== TBL1XR1 (F-box-like/WD repeat-containing protein TBL1XR1) in Bos taurus ==

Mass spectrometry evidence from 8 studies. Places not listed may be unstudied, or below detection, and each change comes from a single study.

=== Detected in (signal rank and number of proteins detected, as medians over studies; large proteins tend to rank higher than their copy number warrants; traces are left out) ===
- MDBK cells | #1000 of 3100 (1 study)
- MDBK cells (Bos taurus with Caprine alphaherpesvirus 1) | #1200 of 3100 (1 study)
- rumen epithelium | #1300 of 3000 (1 study)
- submandibular gland | #1500 of 3100 (1 study)
- peripheral blood lymphocytes | #1300 of 1900 (1 study)
- arcuate nucleus | #2000 of 4300 (1 study)
- testis | #2200 of 4400 (1 study)
- kidney | #3600 of 5200 (1 study)

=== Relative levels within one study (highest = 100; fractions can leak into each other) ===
- endometrium decellularized extracellular matrix 100, oviduct decellularized extracellular matrix 58, ovarian medulla decellularized extracellular matrix 49, ovarian cortex decellularized extracellular matrix 45

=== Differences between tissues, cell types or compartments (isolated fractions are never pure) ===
- endometrium vs oviduct [Bos taurus decellularized extracellular matrix]: 1.6x higher (n=10)